**Serum amino acids and nucleosides in gallstone patients with the Liver Qi Stagnation pattern compared with healthy adults**

Fasting serum from adults with gallstones, classed in traditional Chinese medicine as the 'Liver Qi Stagnation' syndrome pattern, was compared with serum from healthy adults. Amino acids, nucleosides and related polar metabolites were quantified by targeted liquid chromatography–tandem mass spectrometry. The patients received no treatment or medication as part of the study.

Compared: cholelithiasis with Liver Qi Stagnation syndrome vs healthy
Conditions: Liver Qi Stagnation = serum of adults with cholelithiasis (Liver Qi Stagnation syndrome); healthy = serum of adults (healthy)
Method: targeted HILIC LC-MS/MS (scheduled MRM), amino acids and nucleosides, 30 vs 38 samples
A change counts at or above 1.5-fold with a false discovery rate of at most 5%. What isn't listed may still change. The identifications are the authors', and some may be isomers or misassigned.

Of 83 compounds compared, none was higher and 2 lower in “Liver Qi Stagnation” than in “healthy”.

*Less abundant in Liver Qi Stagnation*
molecule,factor,same direction in
3-Methylhistidine,2.5x,26/30
Trigonelline,2.2x,29/30

Both metabolites that are lower in patients come mainly from the diet: 3-methylhistidine largely reflects meat intake and muscle breakdown, and trigonelline comes from coffee and legumes. The difference may therefore partly reflect how patients with gallbladder complaints eat, not only the disease.